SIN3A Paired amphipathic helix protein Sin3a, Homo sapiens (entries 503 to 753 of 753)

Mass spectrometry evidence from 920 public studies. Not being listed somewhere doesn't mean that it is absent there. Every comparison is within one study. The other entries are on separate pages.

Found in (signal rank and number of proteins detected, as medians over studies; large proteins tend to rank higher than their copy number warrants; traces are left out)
* SK-N-SH cells — no. 2300 of 3300 (1 study)
* transplanted colon organoids — no. 2700 of 4700 (1 study)
* A431/CCKBR cells — no. 2400 of 3500 (1 study)
* NCI-H2030 cells — no. 3000 of 5600 (2 studies, 2600 to 3400)
* blood outgrowth endothelial cells — no. 3700 of 8300 (1 study)
* skin fibroblasts — no. 2800 of 4900 (4 studies, 1200 to 5000)
* pancreatic islets — no. 3400 of 6900 (1 study)
* KURAMOCHI cells — no. 2900 of 5100 (1 study)
* thyroid gland — no. 2600 of 4100 (2 studies, 2400 to 2800)
* umbilical vein endothelial cells — no. 3300 of 6500 (1 study)
* colorectal tumor — no. 3600 of 8000 (2 studies, 2600 to 4700)
* A375R cells — no. 3100 of 5600 (1 study)
* A549-ACE2 cells (Homo sapiens with Severe acute respiratory syndrome-related coronavirus) — no. 3100 of 5700 (1 study)
* JHOC-5 cells — no. 3400 of 6900 (2 studies)
* ES-2 cells — no. 2900 of 4800 (1 study)
* glioblastoma cells — no. 3500 of 7200 (3 studies, 1700 to 4500)
* OVSAHO cells — no. 2900 of 5000 (1 study)
* HK-2 cells — no. 2800 of 4600 (2 studies, 2600 to 3000)
* soleus muscle — no. 3200 of 5800 (1 study)
* BJ-5ta cells — no. 3300 of 6400 (1 study)
* craniopharyngioma — no. 2500 of 3600 (1 study)
* colon — no. 2800 of 4400 (4 studies, 1600 to 3700)
* lung microvascular endothelial cells — no. 2800 of 4600 (1 study)
* MFM223 and MDA-MB-231 cells — no. 3500 of 6900 (1 study)
* SNU-387 cells — no. 3300 of 6300 (2 studies, 3200 to 3400)
* stem cell-derived islets — no. 2900 of 4700 (1 study)
* esophagus — no. 3200 of 5900 (2 studies, 2900 to 3500)
* placenta barrier model — no. 3500 of 7000 (1 study)
* liver — no. 3100 of 5300 (3 studies, 680 to 3200)
* VL-17A cells — no. 3300 of 6100 (1 study)
* valve interstitial cells — no. 3700 of 7600 (1 study)
* jejunal enteroids — no. 3500 of 6700 (1 study)
* HFF-1 cells (Homo sapiens with Human betaherpesvirus 5) — no. 3000 of 5100 (1 study)
* skin — no. 3100 of 5200 (3 studies, 3000 to 3300)
* endothelial colony forming cells — no. 3900 of 8300 (1 study)
* keratinocytes — no. 2800 of 4300 (1 study)
* KGN cells — no. 2900 of 4600 (2 studies, 2500 to 3400)
* HUVEC-CS cells — no. 3300 of 5900 (1 study)
* HFF-1 cells — no. 3700 of 7200 (2 studies, 2700 to 4800)
* skeletal muscle — no. 3200 of 5100 (1 study)
* pancreatic stroma — no. 3200 of 5300 (1 study)
* retinal pigment epithelium — no. 3700 of 7100 (1 study)
* LGG275 astrocytoma cells — no. 3200 of 5300 (1 study)
* adrenal gland — no. 3700 of 6900 (2 studies, 3600 to 3900)
* germinal vesicle oocytes — no. 3500 of 6000 (1 study)
* thoracic aorta — no. 3800 of 6800 (1 study)
* N/TERT keratinocytes — no. 3100 of 4700 (1 study)
* organotypic epidermis — no. 3800 of 6700 (1 study)
* liver metastasis — no. 3900 of 7000 (1 study)
* NIH:OVCAR-3 cells — no. 3200 of 4900 (1 study)
* iPSC-derived macrophages — no. 4000 of 7200 (2 studies, 3600 to 4300)
* RCC4 cells — no. 3800 of 6300 (1 study)
* kidney — no. 3800 of 6400 (1 study)
* liver spheroids — no. 3700 of 5900 (1 study)
* synovial fibroblasts — no. 3800 of 6000 (1 study)
* right atrium — no. 3600 of 5300 (1 study)
* colon goblet cells — no. 4000 of 6800 (1 study)
* monocyte-derived macrophages — no. 3900 of 6200 (2 studies, 3700 to 4000)
* proximal tubular epithelial cells — no. 3900 of 6400 (1 study)
* choroid plexus organoids — no. 3900 of 6300 (1 study)
* SCaBER cells — no. 3700 of 5400 (1 study)
* jejunal enterocytes — no. 3900 of 6200 (1 study)
* cholangiocytes — no. 4400 of 7500 (1 study)
* prefrontal cortex — no. 4700 of 8500 (1 study)
* iPSC-derived endothelial cells — no. 4300 of 6700 (1 study)
* jejunal mucosa — no. 4200 of 6400 (1 study)
* white matter — no. 4400 of 6900 (1 study)
* OV81.2 cells — no. 4500 of 7200 (1 study)
* hepatic stellate cells — no. 4400 of 6400 (1 study)
* kidney cortex — no. 4300 of 6200 (1 study)
* brain — no. 4300 of 6300 (1 study)
* IMR-90 cells — no. 4800 of 7500 (1 study)
* microglia — no. 5000 of 7200 (1 study)

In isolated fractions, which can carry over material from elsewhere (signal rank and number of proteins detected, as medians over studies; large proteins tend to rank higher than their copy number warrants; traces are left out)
* HAP1 cells, nucleus — no. 230 of 2400 (1 study)
* HEK293 cells, chromatin — no. 320 of 4500 (1 study)
* KBM-7 cells, chromatin — no. 280 of 3200 (1 study)
* REH cells, nucleus — no. 200 of 1400 (1 study)
* RPE1 cells, chromatin — no. 380 of 4600 (1 study)
* fibroblasts, nucleus (Homo sapiens with Murine respirovirus) — no. 540 of 6600 (1 study)
* fibroblasts, nucleus — no. 540 of 6600 (1 study)
* Huh7 cells, nucleus — no. 440 of 4200 (1 study)
* HEK293F cells, nucleus — no. 550 of 5100 (1 study)
* Jurkat cells, nucleus — no. 350 of 1900 (1 study)
* BEAS-2B cells, nucleus — no. 590 of 3600 (1 study)
* U2OS cells, nucleus — no. 570 of 3100 (1 study)
* fetal cortex cerebroids, insoluble extracellular matrix fraction — no. 520 of 2500 (1 study)
* foreskin fibroblasts, nucleus — no. 770 of 4500 (1 study)
* naive pluripotent stem cells, chromatin — no. 1000 of 5600 (1 study)
* HEK293T cells, microsomes — no. 1200 of 6400 (1 study)
* kidney organoids, cellular fraction — no. 980 of 4100 (1 study)
* HEK293 cells, Sarkosyl-soluble fraction — no. 890 of 3300 (1 study)
* HEK293 cells, nucleoplasm — no. 1000 of 4000 (1 study)
* PC-3 cells, membranes — no. 1300 of 4600 (1 study)
* K562 cells, NP-40-soluble fraction — no. 1400 of 5400 (1 study)
* HBEC34-KT cells, culture medium — no. 1500 of 5000 (1 study)

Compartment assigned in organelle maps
* nucleus — U2OS cells, NCI-H1975 cells, NCI-H2009 cells, NCI-H727 cells, liver, HEK293 cells, SGBS adipocytes, SGBS preadipocytes, iNeurons
* chromatin — THP-1 cells, CFBE41o- cells, A549 cells

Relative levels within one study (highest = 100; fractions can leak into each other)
* Kupffer cells 100, liver sinusoidal endothelial cells 25, hepatocytes 11, hepatic stellate cells 8
* embryoid bodies 100, induced pluripotent stem cells 75, foreskin fibroblasts 40
* embryoid bodies 100, embryonic stem cells 91, foreskin fibroblasts 53
* embryonic stem cells 100, embryoid bodies 92, foreskin fibroblasts 53
* RPMI-7951 cells 100, A375 cells 90, SK-MEL-1 cells 66, G-361 cells 61, down to SK-MEL-3 cells 48
* embryonic stem cells 100, 2102Ep cells 62, foreskin fibroblasts 9
* induced pluripotent stem cells 100, iPSC-derived endothelial cells 17, HUVEC 10
* U2OS cells 100, HEK293T cells 95, HCT116 cells 88, RPE1 cells 56
* Panc 10.05 cells 100, AsPC-1 cells 96, MIA PaCa-2 cells 95, PANC-1 cells 79, down to SW1990 cells 53
* A2780 cells 100, CaOV3 cells 60, IGROV1 cells 54, KURAMOCHI cells 51, down to JHOC-5 cells 35
* fractions of neural stem cells: nucleus 100, whole 37, cytosol 26
* fractions of HEK293T cells: microsomes 100, whole 94, REEP5-positive ER membrane vesicles 51
* fractions of HEK293T cells: whole 100, microsomes 83, SEC61b-positive ER membrane vesicles 52

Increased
* human oocytes and preimplantation embryos from clinically discarded material | 2-cell embryo vs germinal vesicle oocyte | 8.3-fold (n=2)
* human BT-549 breast cancer cells vs human MCF-10A breast epithelial cells | BT-549 triple-negative breast cancer cells vs non-tumorigenic MCF-10A cells | 6.7-fold (n=9)
* human C3A hepatocellular carcinoma cells | 3D culture vs 2D culture | 1.7-fold (n=3)
* brain microvessels isolated from post-mortem human cortex | development group (neonates and infants) vs children and adults | 1.6-fold (n=10)
* embryoid bodies differentiated from human hi12 iPSCs vs human hi12 induced pluripotent stem cells | embryoid bodies vs iPSCs | 1.3-fold (n=3)
* crude chromatin fraction of human HEK293 cells | heat shock vs control | 2.2-fold (n=3)
* crude chromatin fraction of human HEK293 cells | heat shock followed by recovery vs control | 1.7-fold (n=3)
* human FreeStyle 293-F (HEK293) suspension cells | AAV5 triple transfection (72 h) vs mock transfection | 1.7-fold (n=3)
* hepatic progenitor cells (day 9 of differentiation) derived from human embryonic stem cells | HNF4A DNA-binding domain deletion vs wild type, at day 9 | 1.6-fold (n=4)
* human HFF-1 foreskin fibroblasts | HCMV infection (72 h) vs mock, in ZAP knockout cells | 1.6-fold (n=4)
* human HT-29 colorectal adenocarcinoma cells | 25 µM mitragynine (24 h) vs DMSO vehicle | 1.6-fold (n=5)
* human induced pluripotent stem cells 201B7 vs human dermal fibroblasts HDF1388 in culture | iPSC 201B7 vs parental dermal fibroblasts | 4.9-fold (n=3)
* human K562 cells | 10-fold excess cysteine vs complete medium (24 h) | 1.5-fold (n=4)
* liver tissue from patients with hepatocellular carcinoma | hepatocellular carcinoma tumor vs adjacent non-tumor tissue | 2.9-fold (n=124)
* early-stage non-small cell lung cancer tumours | large cell neuroendocrine carcinoma vs adenocarcinoma | 1.3-fold (n=10)
* human MDA-MB-231 breast cancer cells vs human MCF-10A breast epithelial cells | MDA-MB-231 triple-negative breast cancer cells vs non-tumorigenic MCF-10A cells | 5.6-fold (n=9)
* human SH-SY5Y neuroblastoma cells | retinoic acid in 10% FBS for 6 days vs undifferentiated | 1.8-fold (n=3)
* human SH-SY5Y neuroblastoma cells | retinoic acid then retinoic acid plus TPA in 10% FBS for 6 days vs undifferentiated | 2.1-fold (n=3)
* human SH-SY5Y neuroblastoma cells | retinoic acid in 3% FBS for 6 days vs undifferentiated | 1.7-fold (n=3)
* patient-derived SU-DIPGXIII diffuse midline glioma cells | FB23-2 (8 µM, 24 h) vs DMSO | 2.1-fold (n=3)

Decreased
* human 22Rv1 prostate cancer cells | PeS-9 (4 µM, 48 h) vs DMSO vehicle | 1.6-fold (n=3)
* human A549 lung adenocarcinoma cells | bleomycin (60 ug/mL, 72 h) vs DMSO control | 1.7-fold (n=5)
* primary B cells isolated from human peripheral blood and cultured | EBV infection (2 days) vs uninfected | 1.3-fold (n=3)
* primary B cells isolated from human peripheral blood and cultured | EBV infection (4 days) vs uninfected | 2-fold (n=3)
* primary B cells isolated from human peripheral blood and cultured | EBV infection (7 days) vs uninfected | 2.2-fold (n=3)
* primary B cells isolated from human peripheral blood and cultured | EBV infection (14 days) vs uninfected | 2.2-fold (n=3)
* primary B cells isolated from human peripheral blood and cultured | EBV infection (28 days) vs uninfected | 2.2-fold (n=3)
* primary chronic lymphocytic leukemia B cells from peripheral blood of patients, cultured ex vivo | 96 h after BCR stimulation vs before stimulation | 1.7-fold (n=6)
* 10-week cortical organoids differentiated from human induced pluripotent stem cells vs human induced pluripotent stem cells (UCLiOO017-A-1 line) | cortical organoids (BrainPhys medium) vs undifferentiated iPSCs | 2.3-fold (n=3)
* adipocytes differentiated in culture from stromal vascular fraction cells of human subcutaneous adipose tissue | rosiglitazone vs solvent control | 1.7-fold (n=7)
* urea-soluble insoluble fraction of human HEK293 cells transfected with huntingtin exon 1 constructs | Httex1 72Q-GFP vs GFP alone | 1.8-fold (n=3)
* FBXO31-knockout human HEK293T cells carrying Shield-1-inducible DD-FLAG-FBXO31 | FBXO31 D334N vs wild-type FBXO31, both induced with Shield-1 for 12 h | 1.4-fold (n=3)
* human HEK293T cells | cysteine-free medium vs complete medium (24 h) | 1.8-fold (n=4)
* human HEK293T cells | MG132 vs DMSO in complete medium | 1.5-fold (n=4)
* human HEK293T cells | MG132 vs DMSO in cysteine-free medium | 1.7-fold (n=4)
* human hTERT RPE-1 retinal pigment epithelial cells | ionizing radiation-induced senescence vs proliferating cells | 3.3-fold (n=4)
* human Huh7.5 hepatoma cells transduced with lentivirus | Zika virus infection vs mock, in empty-vector control cells | 1.6-fold (n=4)
* human Huh7.5 hepatoma cells transduced with lentivirus | dengue virus 2 infection vs mock, in empty-vector control cells | 1.5-fold (n=5)
* proliferative early-passage human IMR90 lung fibroblasts | Inflachromene (5 days) vs untreated | 1.9-fold (n=3)
* induced hepatocytes differentiated from human iPSCs in culture vs human induced pluripotent stem cells | induced hepatocytes vs iPSCs, both control | 2.4-fold (n=5)
* human hiPSC-derived Ngn2-induced neurons vs human hiPSCs | Ngn2-induced neurons (18 days) vs hiPSCs | 2.2-fold (n=2)
* H9 human embryonic stem cells differentiating into induced neurons by NGN2 induction | day 1 vs day 0 of neuronal differentiation | 1.4-fold (n=2)
* H9 human embryonic stem cells differentiating into induced neurons by NGN2 induction | day 2 vs day 0 of neuronal differentiation | 1.5-fold (n=2)
* H9 human embryonic stem cells differentiating into induced neurons by NGN2 induction | day 8 vs day 0 of neuronal differentiation | 1.5-fold (n=2)
* H9 human embryonic stem cells differentiating into induced neurons by NGN2 induction | day 10 vs day 0 of neuronal differentiation | 1.4-fold (n=2)
* H9 human embryonic stem cells differentiating into induced neurons by NGN2 induction | day 12 vs day 0 of neuronal differentiation | 1.4-fold (n=2)
* human iPSC-derived NGN2-induced glial-free excitatory neurons (igNeurons) differentiated from iPSCs | 9 days of differentiation vs undifferentiated iPSCs | 3-fold (n=3)
* human iPSC-derived NGN2-induced glial-free excitatory neurons (igNeurons) differentiated from iPSCs | day 40 neurons vs undifferentiated iPSCs | 4.9-fold (n=3)
* human iPSC-derived cells carrying doxycycline-inducible NGN2, cultured feeder-free | day 7 of neuronal induction vs undifferentiated iPSCs | 2-fold (n=3)
* human iPSC-derived cells carrying doxycycline-inducible NGN2, cultured feeder-free | day 14 of neuronal induction vs undifferentiated iPSCs | 2.1-fold (n=3)
* human iPSC-derived cardiomyocytes | day 60 vs day 5 of maturation, wild type | 3.2-fold (n=3)
* human iPSC-derived cardiomyocytes | day 60 vs day 5 of maturation, cTnC D65A mutant | 10-fold (n=3)
* human iPSC-derived endothelial cells vs human induced pluripotent stem cells | iPSC-derived endothelial cells (day 21) vs undifferentiated iPSCs | 5.3-fold (n=3)
* human induced pluripotent stem cells differentiated into keratinocytes in culture | day 17 of differentiation vs day 0 | 1.6-fold (n=5)
* human KOLF2.1J iPSCs differentiated into neurons in culture | day 10 of neuronal differentiation vs undifferentiated iPSCs | 1.6-fold (n=5)
* human KOLF2.1J iPSCs differentiated into neurons in culture | day 14 of neuronal differentiation vs undifferentiated iPSCs | 1.9-fold (n=5)
* human KOLF2.1J iPSCs differentiated into neurons in culture | day 21 of neuronal differentiation vs undifferentiated iPSCs | 2.5-fold (n=5)
* human KOLF2.1J iPSCs differentiated into neurons in culture | day 28 of neuronal differentiation vs undifferentiated iPSCs | 3-fold (n=5)
* human Ff-I01 iPSCs differentiated into hepatocyte-like cells in 2D culture | day 13 of differentiation vs day 0 iPSCs | 1.4-fold (n=3)
* human Ff-I01 iPSCs differentiated into hepatocyte-like cells in 2D culture | day 17 of differentiation vs day 0 iPSCs | 1.7-fold (n=2)
* human Ff-I01 iPSCs differentiated into hepatocyte-like cells in 2D culture | day 21 of differentiation vs day 0 iPSCs | 2.4-fold (n=3)
* NP-40-soluble proteins of human K562 cells | heat shock (0 h recovery) vs mock shock | 1.5-fold (n=3)
* NP-40-soluble proteins of human K562 cells | heat shock (1 h recovery) vs mock shock | 1.4-fold (n=3)
* NP-40-soluble proteins of human K562 cells | heat shock (2 h recovery) vs mock shock | 1.4-fold (n=3)
* human K562 chronic myeloid leukemia cells and their imatinib-resistant derivative ImR | imatinib-resistant ImR vs parental K562, both drug-free | 1.3-fold (n=4)
* immortalized human KM155C25 skeletal muscle satellite cells | differentiation day 4 (96 h) vs proliferating myoblasts (day -1) | 1.3-fold (n=3)
* fresh-frozen tumour tissue from patients with liver or bile duct cancers | hepatocellular carcinoma vs intrahepatic cholangiocarcinoma on normal liver | 2.2-fold (n=6)
* monocyte-derived myeloid cells from healthy human blood donors vs monocytes from healthy human blood donors | M1 macrophages vs monocytes | 2.7-fold (n=3)
* monocyte-derived myeloid cells from healthy human blood donors vs monocytes from healthy human blood donors | M2 macrophages vs monocytes | 4.8-fold (n=3)
* human MCF7 breast cancer cells | STARD7 shRNA knockdown vs control shRNA | 1.7-fold (n=3)
* human MDA-MB-231 breast cancer cells | palbociclib (7 days) vs DMSO, in serum-containing medium | 1.5-fold (n=2)
* human MDA-MB-231 breast cancer cells | palbociclib (7 days) vs DMSO, serum-free medium for the last 24 h | 1.5-fold (n=3)
* human MDA-MB-231 breast cancer cells | actinomycin D (18 h) vs untreated | 1.6-fold (n=5)
* CD14+ monocytes purified from human peripheral blood and cultured 4 h in RPMI with 5% FCS | LPS (100 ng/ml, 4 h) vs unstimulated | 2.6-fold (n=5)
* human OV231 ovarian cancer cells | wheldone (1 µM, 24 h) vs DMSO | 1.6-fold (n=3)
* pancreatic cells differentiated in vitro from human embryonic stem cell line HUES8 | day 59 duct-like organoids vs day 13 pancreatic progenitors | 1.4-fold (n=3)
* human ReNcell neural stem cells differentiated into neurons | day 18 vs day 0 of neuronal induction, 2D culture | 1.7-fold (n=2)
* human RPE1 cells arrested in G1 with palbociclib | palbociclib alone (enlarged) vs palbociclib plus Torin1 for 6 days | 1.3-fold (n=3)
* human RPE1 cells arrested in G1 with palbociclib | enlarged cells vs contact-inhibited cells, both in palbociclib for 6 days | 1.4-fold (n=3)
* human SH-SY5Y neuroblastoma cells | differentiation for 10 days vs undifferentiated, wild type | 1.5-fold (n=3)
* human SKBR3 cells | 10-fold excess cysteine vs complete medium (24 h) | 1.5-fold (n=3)
* in vitro stimulated primary human T cells | chronic vs acute stimulation at day 6 | 1.5-fold (n=3)
* PMA-differentiated human THP-1 macrophages vs human THP-1 cells | PMA-differentiated M0 macrophages vs undifferentiated THP-1 monocytes | 2.2-fold (n=3)
* human WI-38 fibroblast cells | aging vs control | 2.3-fold

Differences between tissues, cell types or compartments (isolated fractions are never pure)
* Homo sapiens | embryonal carcinoma cells vs foreskin fibroblasts | 5.1-fold higher (n=3)
* Homo sapiens | blood outgrowth endothelial cells vs umbilical vein endothelial cells, both untreated | 1.9-fold lower (n=3)
* Homo sapiens | cancer-associated fibroblasts vs cancer cell lines | 1.9-fold lower (n=3)
* Homo sapiens CD4+ T cells | nucleus vs cytosol, resting cells | 6.2-fold higher (n=3)
* Homo sapiens cultured cells | nucleus vs cytoplasm in mock-infected cells | 28-fold higher (n=4)
* Homo sapiens | embryonic stem cells vs foreskin fibroblasts | 11-fold higher (n=3)
* Homo sapiens | fibroblasts vs iPSCs | 1.9-fold lower (n=3)
* Homo sapiens | foreskin fibroblasts vs H9 embryonic stem cells | 1.7-fold lower (n=3)
* Homo sapiens | foreskin fibroblasts vs HS980 embryonic stem cells | 1.8-fold lower (n=3)
* Homo sapiens foreskin fibroblasts | nuclear vs cytoplasmic fraction, mock-infected | 17-fold higher (n=3)
* Homo sapiens | immortalized HCMEC/D3 cells vs primary HBMVEC | 1.7-fold higher (n=3)
* Homo sapiens HEK293F cells | nuclear fraction vs cytoplasmic fraction | 9-fold higher (n=4)
* Homo sapiens | HT-29 cells vs iPSCs | 1.4-fold lower (n=3)
* Homo sapiens | HUVECs vs iPSCs | 9.1-fold lower (n=3)
* Homo sapiens iPSC-derived cortical neurons | neurites vs somata, wild-type ZNF804A | 2.4-fold lower (n=5)
* sorted cells of the IDH1-mutant astrocytoma-derived line LGG275 after growth factor withdrawal | CD44-negative GLAST-negative oligodendrocyte-like cells vs CD44-positive GLAST-positive astrocyte-like cells | 1.9-fold higher (n=3)
* Homo sapiens | liver sinusoidal endothelial cells vs hepatocytes | 2.4-fold higher (n=3)
* human neural stem cells | nucleus vs whole cell input | 2.4-fold higher (n=4)
* human neural stem cells | nucleus vs cytosol | 3-fold higher (n=4)
* Homo sapiens | RKO cells vs iPSCs | 1.5-fold lower (n=3)

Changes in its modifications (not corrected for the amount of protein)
* K875 acetylation (Q96ST3): human HAP1 cells | HDAC3 knockout with catalytically inactive HDAC3 vs wild type | 1.3-fold higher (n=3)
* S10 phosphorylation (Q96ST3): human HCT116 cells | Salmonella infection (30 min) vs uninfected | 2.2-fold higher (n=3)
* S10 phosphorylation (Q96ST3): human HCT116 cells | Salmonella infection for 2 h vs 30 min | 1.8-fold lower (n=3)
* S10 phosphorylation (Q96ST3): mononuclear cells from acute myeloid leukemia patient blood, snap-frozen | overnight delay vs direct processing, both snap-frozen | quantified only in overnight, snap-frozen (n=2)
* S10 phosphorylation (Q96ST3): human RPE-1 retinal pigment epithelial cells | DYRK1A(WT)-SFB overexpression vs parental | 2-fold lower (n=4)
* S10 phosphorylation (Q96ST3): human RPE-1 retinal pigment epithelial cells | kinase-dead DYRK1A(K188R)-SFB vs wild-type DYRK1A-SFB overexpression | 1.9-fold higher (n=4)
* S1112 phosphorylation (Q96ST3): human RPE-1 retinal pigment epithelial cells | DYRK1A(WT)-SFB overexpression vs parental | 1.5-fold higher (n=4)
* S1112 phosphorylation (Q96ST3): human RPE-1 retinal pigment epithelial cells | kinase-dead DYRK1A(K188R)-SFB vs wild-type DYRK1A-SFB overexpression | 1.7-fold lower (n=4)
* S1112 phosphorylation (Q96ST3): human pluripotent stem cells differentiating into cerebral organoids | 4 days vs 0 min of differentiation | 1.7-fold higher (n=4)
* S1112 phosphorylation (Q96ST3): human pluripotent stem cells differentiating into cerebral organoids | 8 days vs 0 min of differentiation | 1.8-fold higher (n=4)
* S1161 phosphorylation (Q96ST3): human U937 cells (control clones) | TNF plus Smac mimetic plus IDN-6556 vs TNF plus Smac mimetic (3 h) | 3.8-fold lower (n=7)
* S1198 phosphorylation (Q96ST3): human pluripotent stem cells differentiating into cerebral organoids | 4 days vs 0 min of differentiation | 1.5-fold higher (n=4)
* S1198 phosphorylation (Q96ST3): human pluripotent stem cells differentiating into cerebral organoids | 8 days vs 0 min of differentiation | 1.8-fold higher (n=4)
* S263 phosphorylation (Q96ST3): human BT-474 cells | 10% serum (10 min) vs untreated | 46-fold higher (n=4)
* S274 phosphorylation (Q96ST3): human BT-474 cells | 10% serum (10 min) vs untreated | 41-fold lower (n=4)
* S832 phosphorylation (Q96ST3): human HMEC-1 microvascular endothelial cells | cardiac progenitor cell EVs (30 min) vs PBS | 1.6-fold higher (n=3)
* S832 phosphorylation (Q96ST3): human Jurkat T cells | activation for 15 min vs unstimulated | 4.3-fold higher (n=3)
* S832 phosphorylation (Q96ST3): human Jurkat T cells | activation for 6 h vs unstimulated | 5.8-fold higher (n=3)
* S832 phosphorylation (Q96ST3): human Jurkat T cells | activation for 18 h vs unstimulated | 3.8-fold higher (n=3)
* S832 phosphorylation (Q96ST3): human retinal pigment epithelial cells | okadaic acid vs untreated | 1.4-fold lower (n=3)
* S832 phosphorylation (Q96ST3): human pluripotent stem cells differentiating into cerebral organoids | 4 days vs 0 min of differentiation | 1.3-fold higher (n=4)
* S832 phosphorylation (Q96ST3): human SW837 colorectal cancer cells | MRTX1257 (72 h) vs DMSO | 1.7-fold lower (n=4)
* S832 phosphorylation (Q96ST3): human U2OS cells | longdaysin (10 µM, 48 h) vs DMSO | 1.4-fold lower (n=3)
* S860 phosphorylation (Q96ST3): human NCI-H358 lung cancer cells | MRTX1257 (72 h) vs DMSO | 1.5-fold lower (n=4)
* S860 phosphorylation (Q96ST3): human OVCAR5 ovarian cancer cells | cisplatin for 24 h vs untreated, V5-CT45 cells | 2.1-fold higher (n=4)
* S940 phosphorylation (Q96ST3): human RPE1 epithelial cells | DYRK1B-SFB overexpression (doxycycline, 36 h) vs DYRK1B control line | 1.6-fold lower (n=2)
* T1111 phosphorylation (Q96ST3): human RPE1 epithelial cells | DYRK1B-SFB overexpression (doxycycline, 36 h) vs DYRK1B control line | 1.4-fold lower (n=2)
* T284 phosphorylation (Q96ST3): human BT-474 cells | 10% serum (10 min) vs untreated | 3.2-fold higher (n=4)
* T284 phosphorylation (Q96ST3): human cardiac myocytes (HCM) in culture | 10% serum (10 min) vs untreated | 4.1-fold higher (n=4)
* T284 phosphorylation (Q96ST3): human DLD-1 cells | 10% serum (10 min) vs untreated | 3.5-fold higher (n=4)
* T284 phosphorylation (Q96ST3): human HaCaT cells | 10% serum (10 min) vs untreated | 2.9-fold higher (n=4)
* T284 phosphorylation (Q96ST3): human MIA PaCa-2 cells | 10% serum (10 min) vs untreated | 2-fold higher (n=4)
* T284 phosphorylation (Q96ST3): human ML-1 cells | 10% serum (10 min) vs untreated | 3-fold higher (n=4)
* T435 phosphorylation (Q96ST3): human HCT116 cells | Salmonella infection (30 min) vs uninfected | 2.6-fold lower (n=3)
* T435 phosphorylation (Q96ST3): human HCT116 cells | Salmonella infection (2 h) vs uninfected | 2.7-fold lower (n=3)
* Y1101 phosphotyrosine (Q96ST3): human TMD8 lymphoma cells expressing BTK | pirtobrutinib vs DMSO in BTK L528W cells | 1.6-fold higher (n=3)
* Y272 phosphorylation (Q96ST3): human HaCaT cells | 10% serum (10 min) vs untreated | 25-fold lower (n=4)